== Protein content of nuclear extracts from vehicle-treated female mouse embryonic stem cells (1 to 245 of 4171) ==

Wild-type female mouse embryonic stem cells of a 129/Sv × Cast/EiJ hybrid line were SILAC-labelled and grown feeder-free with LIF and BMP4. They were treated with DMSO for 3 hours as the vehicle control for the proteasome inhibitor MG132. Nuclear protein extracts were gel-fractionated and analysed by mass spectrometry. The experiment was designed to find rapidly turned-over proteins such as the ubiquitin ligase RNF12 and its target REX1.

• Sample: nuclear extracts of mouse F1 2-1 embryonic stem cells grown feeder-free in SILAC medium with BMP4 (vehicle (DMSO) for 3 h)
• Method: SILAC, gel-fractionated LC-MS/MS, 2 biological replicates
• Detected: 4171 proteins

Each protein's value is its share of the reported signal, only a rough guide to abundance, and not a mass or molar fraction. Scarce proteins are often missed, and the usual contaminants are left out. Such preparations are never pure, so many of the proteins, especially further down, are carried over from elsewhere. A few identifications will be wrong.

Mybbp1a: 23000 ppm, known location: nucleus and nucleolus; Ncl: 21000 ppm, known location: nucleus and nucleolus; Actg1: 19000 ppm, known location: cytoplasm and cytoskeleton; Hsp90ab1: 16000 ppm, known location: cytoplasm and melanosome; Npm1: 15000 ppm, known location: nucleus and nucleolus; Eef1a1: 14000 ppm, known location: cytoplasm and nucleus; Eef2: 13000 ppm, known location: cytoplasm and nucleus; Top2a: 12000 ppm, known location: cytoplasm and nucleus; Eno1: 12000 ppm, known location: cytoplasm and cell membrane; Hsp90aa1: 11000 ppm, known location: nucleus and cytoplasm.
Hspa8: 11000 ppm, known location: cytoplasm and melanosome; Gapdh: 10000 ppm, known location: cytoplasm and cytosol; Hnrnpa1: 10000 ppm, known location: nucleus and cytoplasm; Pkm: 9800 ppm, known location: cytoplasm and nucleus; Ppia: 9500 ppm, known location: cytoplasm and secreted; Hspd1: 9000 ppm, known location: mitochondrion; Hnrnpa3: 8500 ppm, known location: nucleus; Trim28: 8400 ppm, known location: nucleus; Tuba1c: 7700 ppm, known location: cytoplasm and cytoskeleton; Hnrnpu: 7700 ppm, known location: nucleus and chromosome.
Hnrnpl: 7200 ppm; Ptbp1: 6800 ppm, known location: nucleus; Set: 6400 ppm, known location: cytoplasm and cytosol; Tubb4b: 6200 ppm, known location: cytoplasm and cytoskeleton; Hnrnpa2b1: 5700 ppm, known location: nucleus and nucleoplasm; Hnrnpk: 5700 ppm, known location: cytoplasm and nucleus; Nono: 5500 ppm, known location: nucleus and nucleolus; Eif5a/Eif5a2: 5400 ppm, known location: cytoplasm and nucleus; Uba1: 5300 ppm, known location: cytoplasm and mitochondrion; Parp1: 5100 ppm.
Pgk1: 4900 ppm, known location: cytoplasm and cytosol; Ldha: 4600 ppm, known location: cytoplasm; Ddx21: 4600 ppm, known location: nucleus and nucleolus; Dync1h1: 4300 ppm, known location: cytoplasm and cytoskeleton; Hsp90b1: 4300 ppm, known location: endoplasmic reticulum and sarcoplasmic reticulum lumen; Pgam1: 4100 ppm; Aldoa: 4000 ppm, known location: cytoplasm and myofibril; Ywhae: 4000 ppm, known location: nucleus and cytoplasm; Cltc: 4000 ppm, known location: cytoplasmic vesicle membrane and membrane; Kpnb1: 4000 ppm, known location: cytoplasm and nucleus.
Eif4a1: 3800 ppm, known location: cytoplasm and perinuclear region; Vcp: 3700 ppm, known location: cytoplasm and cytosol; Fasn: 3700 ppm, known location: cytoplasm and melanosome; Rif1: 3600 ppm, known location: nucleus and chromosome; Hspa4: 3500 ppm, known location: cytoplasm; Flna: 3500 ppm, known location: cytoplasm and cell cortex; Ipo5: 3500 ppm, known location: cytoplasm and nucleus; Ddx5: 3500 ppm, known location: nucleus and nucleolus; Ddx3x: 3400 ppm, known location: cell membrane and nucleus; Sfpq: 3400 ppm, known location: nucleus and cytoplasm.
Myh9: 3300 ppm, known location: cytoplasm and cytoskeleton; Tkt: 3000 ppm; Actn4: 3000 ppm, known location: nucleus and cytoplasm; Mdh2: 3000 ppm, known location: mitochondrion; Prpf8: 3000 ppm, known location: nucleus; Sptan1: 2900 ppm, known location: cytoplasm and cytoskeleton; Snrnp200: 2900 ppm, known location: nucleus; Rps15: 2700 ppm, known location: cytoplasm; Rps3: 2700 ppm, known location: cytoplasm and nucleus; Mcm3: 2700 ppm, known location: nucleus and chromosome.
Eef1g: 2600 ppm; Cfl1: 2600 ppm, known location: nucleus and cytoplasm; Ckb: 2600 ppm, known location: cytoplasm and cytosol; Tcp1: 2600 ppm, known location: cytoplasm and cytosol; Rpsa: 2500 ppm, known location: cell membrane and cytoplasm; Mdn1: 2500 ppm; Rps7: 2400 ppm, known location: cytoplasm and cytoskeleton; Rbm3: 2400 ppm, known location: nucleus and cytoplasm; Cct2: 2400 ppm, known location: cytoplasm; Rps27a/Ubb/Ubc: 2400 ppm, known location: cytoplasm and nucleus.
Cct5: 2400 ppm, known location: cytoplasm and cytoskeleton; Tubb5: 2400 ppm, known location: cytoplasm and cytoskeleton; Hnrnpab: 2400 ppm, known location: nucleus and cytoplasm; Pfn1: 2300 ppm, known location: cytoplasm and cytoskeleton; Rpl9: 2300 ppm, known location: cytoplasm; Rps4x: 2300 ppm, known location: cytoplasm and nucleus; Rack1: 2300 ppm, known location: cell membrane and cytoplasm; Flnb: 2300 ppm, known location: cytoplasm and cell cortex; Cad: 2300 ppm, known location: cytoplasm and nucleus; Smarcc1: 2200 ppm, known location: nucleus and cytoplasm.
Kpna2: 2200 ppm, known location: cytoplasm and nucleus; Hist1h2bp/H2bc12/H2bc3/…: 2200 ppm, known location: nucleus and chromosome; Rps17: 2200 ppm, known location: cytoplasm and nucleus; Cct6a: 2200 ppm, known location: cytoplasm; Msh6: 2200 ppm, known location: nucleus and chromosome; Prdx1: 2100 ppm, known location: cytoplasm; Chd4: 2100 ppm, known location: nucleus and cytoplasm; Pcna: 2100 ppm, known location: nucleus; Rplp1: 2100 ppm; Ywhaz: 2100 ppm, known location: cytoplasm and melanosome.
Nasp: 2100 ppm, known location: cytoplasm and nucleus; Eif3a: 2100 ppm, known location: cytoplasm and cytoskeleton; Pdia3: 2100 ppm, known location: endoplasmic reticulum and melanosome; Tdh: 2100 ppm, known location: mitochondrion; Hnrnpd: 2100 ppm, known location: nucleus and cytoplasm; Rpl7: 2100 ppm, known location: cytoplasm; Hspb1: 2100 ppm, known location: cytoplasm and nucleus; Ran: 2000 ppm, known location: nucleus and cytoplasm; Tpt1: 2000 ppm, known location: cytoplasm; Tpr: 2000 ppm.
Rpl4: 2000 ppm, known location: cytoplasm; Rps12: 2000 ppm, known location: nucleus and nucleolus; Mcm7: 2000 ppm, known location: nucleus and chromosome; Akap12: 1900 ppm, known location: cytoplasm and cytoskeleton; Rps2: 1900 ppm, known location: cytoplasm and nucleus; Snrpd1: 1900 ppm, known location: cytoplasm and cytosol; Rps5: 1900 ppm, known location: cytoplasm and nucleus; Usp9x: 1900 ppm, known location: cytoplasm and cytosol; H1-2: 1900 ppm, known location: nucleus and chromosome; Sptbn1: 1800 ppm, known location: cytoplasm and cytoskeleton.
H3c2: 1800 ppm, known location: nucleus and chromosome; Mcm5: 1800 ppm, known location: nucleus and chromosome; Mcm2: 1800 ppm, known location: nucleus and chromosome; Cct4: 1800 ppm, known location: cytoplasm and melanosome; Rplp0: 1800 ppm, known location: nucleus and cytoplasm; H4c1: 1800 ppm, known location: nucleus and chromosome; Eef1b: 1800 ppm; Cct3: 1700 ppm, known location: cytoplasm; Sf3b1: 1700 ppm, known location: nucleus; H1-1: 1700 ppm, known location: nucleus and chromosome.
Hyou1: 1700 ppm, known location: endoplasmic reticulum; Cse1l: 1700 ppm, known location: cytoplasm and nucleus; Hnrnpf: 1700 ppm, known location: nucleus and nucleoplasm; Hspa5: 1700 ppm, known location: endoplasmic reticulum and melanosome; Cct7: 1700 ppm, known location: cytoplasm; Mcm4: 1600 ppm, known location: nucleus and chromosome; Ilf2: 1600 ppm, known location: nucleus and nucleolus; Huwe1: 1600 ppm, known location: cytoplasm and nucleus; Numa1: 1600 ppm, known location: nucleus and nucleoplasm; Mcm6: 1600 ppm, known location: nucleus and chromosome.
Rps10: 1600 ppm, known location: cytoplasm and nucleus; Dhx9: 1600 ppm, known location: nucleus and nucleoplasm; Msh2: 1600 ppm, known location: nucleus and chromosome; Atp5f1b: 1600 ppm, known location: mitochondrion; Rpl3: 1500 ppm, known location: nucleus and nucleolus; Pdia6: 1500 ppm, known location: endoplasmic reticulum and cell membrane; Rps8: 1500 ppm, known location: cytoplasm and membrane; Cct8: 1500 ppm, known location: cytoplasm and cytoskeleton; Nme2: 1500 ppm, known location: cytoplasm and cell projection; H2ac12/Hist1h2af/H2ac25/…: 1500 ppm, known location: nucleus and chromosome.
Ddx39a: 1500 ppm, known location: nucleus and cytoplasm; Matr3: 1500 ppm, known location: nucleus; Hspa9: 1400 ppm, known location: mitochondrion and nucleus; Vars1: 1400 ppm; Hmgb2: 1400 ppm, known location: nucleus and chromosome; Macf1: 1400 ppm, known location: cytoplasm and cytoskeleton; Trip12: 1400 ppm, known location: nucleus and nucleoplasm; Paics: 1400 ppm; Pdcd11: 1400 ppm, known location: nucleus and nucleolus; Acly: 1400 ppm, known location: cytoplasm and cytosol.
Btf3: 1400 ppm, known location: cytoplasm and nucleus; Ywhaq: 1400 ppm, known location: cytoplasm; Rpl22: 1400 ppm, known location: cytoplasm; Rps3a: 1400 ppm, known location: cytoplasm and nucleus; Gart: 1300 ppm; Rps13: 1300 ppm, known location: cytoplasm and nucleus; Nudt21: 1300 ppm, known location: nucleus and cytoplasm; Syncrip: 1300 ppm, known location: nucleus and nucleoplasm; Snrnp70: 1300 ppm, known location: nucleus and nucleoplasm; Atic: 1300 ppm, known location: cytoplasm and cytosol.
Calr: 1300 ppm, known location: endoplasmic reticulum and cytoplasm; Pabpc1: 1300 ppm, known location: cytoplasm and stress granule; Eif3f: 1300 ppm, known location: cytoplasm; Psmd2: 1300 ppm; Eprs1: 1300 ppm, known location: cytoplasm and cytosol; Ddx18: 1200 ppm, known location: nucleus and nucleolus; Hnrnpa0: 1200 ppm, known location: nucleus; Eif2s3x: 1200 ppm, known location: cytoplasm and cytosol; Eif4g1: 1200 ppm, known location: cytoplasm and nucleus; Sf3b3: 1200 ppm, known location: nucleus.
Srsf3: 1200 ppm, known location: nucleus and cytoplasm; Rpl10/Rpl10l: 1200 ppm, known location: cytoplasm; Prdx6: 1200 ppm, known location: cytoplasm and lysosome; Cand1: 1200 ppm, known location: cytoplasm and nucleus; Tardbp: 1200 ppm, known location: nucleus and cytoplasm; Rps24: 1200 ppm, known location: cytoplasm and nucleus; Rpl23: 1200 ppm, known location: cytoplasm; Xpo1: 1200 ppm, known location: cytoplasm and nucleus; Rpl6: 1200 ppm, known location: cytoplasm and cytosol; Pfas: 1200 ppm, known location: cytoplasm.
Snd1: 1100 ppm, known location: cytoplasm and nucleus; Ddx39b: 1100 ppm, known location: nucleus and cytoplasm; Arf1: 1100 ppm, known location: Golgi and synapse; Ganab: 1100 ppm, known location: endoplasmic reticulum and Golgi; U2af2: 1100 ppm, known location: nucleus; Rpl7a: 1100 ppm, known location: cytoplasm; Rpl18: 1100 ppm, known location: cytoplasm and cytosol; Gcn1: 1100 ppm, known location: cytoplasm; Pa2g4: 1100 ppm, known location: cytoplasm and nucleus; Pebp1: 1100 ppm, known location: cytoplasm.
Ppp1ca: 1100 ppm, known location: cytoplasm and nucleus; Eif3b: 1100 ppm, known location: cytoplasm and stress granule; Mif: 1100 ppm, known location: secreted and cytoplasm; Gdi2: 1100 ppm, known location: cytoplasm and membrane; Serbp1: 1100 ppm, known location: cytoplasm and nucleus; P4hb: 1100 ppm, known location: endoplasmic reticulum and melanosome; Rpl15: 1100 ppm, known location: cytoplasm; Eif2s1: 1100 ppm, known location: cytoplasm and stress granule; Ftl1: 1100 ppm, known location: cytoplasm and cytoplasmic vesicle; Rcc2: 1100 ppm, known location: nucleus and nucleolus.
Npm3: 1100 ppm, known location: nucleus and nucleolus; Fus: 1100 ppm, known location: nucleus; Eftud2: 1100 ppm, known location: nucleus; Fkbp4: 1100 ppm, known location: cytoplasm and cytosol; Supt16h: 1100 ppm, known location: nucleus and chromosome; Pcbp1: 1000 ppm, known location: nucleus and cytoplasm; Uggt1: 1000 ppm, known location: endoplasmic reticulum; Ahcy: 1000 ppm, known location: cytoplasm and melanosome; Hprt1: 1000 ppm, known location: cytoplasm; Tpi1: 1000 ppm, known location: cytoplasm.
Rpl12: 1000 ppm, known location: cytoplasm; Nsun2: 1000 ppm, known location: nucleus and nucleolus; G3bp1: 1000 ppm, known location: cytoplasm and cytosol; Ilf3: 1000 ppm, known location: nucleus and nucleolus; Smarca4: 1000 ppm, known location: nucleus; Rpl10a: 1000 ppm, known location: cytoplasm; Lars1: 1000 ppm, known location: cytoplasm; Hsph1: 980 ppm, known location: cytoplasm and nucleus; Rps9: 980 ppm, known location: cytoplasm and nucleus; Api5: 980 ppm, known location: nucleus and cytoplasm.
Park7: 980 ppm, known location: cell membrane and cytoplasm; Ddb1: 980 ppm, known location: cytoplasm and nucleus; Aars1: 970 ppm, known location: cytoplasm and nucleus; Eef1d: 970 ppm, known location: nucleus; Ddx1: 960 ppm, known location: nucleus and cytoplasm; Iars1: 960 ppm, known location: cytoplasm and cytosol; Hnrnpm: 950 ppm, known location: nucleus; Rbbp7: 950 ppm, known location: nucleus; Ywhag: 940 ppm, known location: cytoplasm and cytosol; Nap1l1: 940 ppm, known location: nucleus and cytoplasm.
Mthfd1: 940 ppm, known location: cytoplasm; Rpl14: 930 ppm, known location: cytoplasm; Ranbp2: 930 ppm, known location: nucleus and nuclear pore complex; Ppp2r1a: 930 ppm, known location: cytoplasm and nucleus; Nop56: 930 ppm, known location: nucleus and nucleolus; Rpl31: 920 ppm, known location: cytoplasm; Rps15a: 920 ppm, known location: cytoplasm and nucleus; Ubxn1: 910 ppm, known location: cytoplasm; Usp7: 910 ppm, known location: nucleus and cytoplasm; Tagln2: 910 ppm.
Ubr4: 880 ppm, known location: cytoplasm and cytoskeleton; Caprin1: 880 ppm, known location: cytoplasm and cytoplasmic ribonucleoprotein granule; Rpl27: 870 ppm, known location: cytoplasm and cytosol; Rpl17: 860 ppm, known location: cytoplasm; Igf2bp1: 860 ppm, known location: nucleus and cytoplasm.

Nucleolar proteins lead the ranking: Myb-binding protein 1A, nucleolin and nucleophosmin, with the nucleolar helicase DDX21 further down, alongside topoisomerase 2-alpha, TRIM28 and many hnRNPs. Abundant cytoplasmic proteins also rank high, including glycolytic enzymes, elongation factors, HSP90 and the ER chaperone endoplasmin. The preparation is therefore an enriched but not pure nuclear fraction.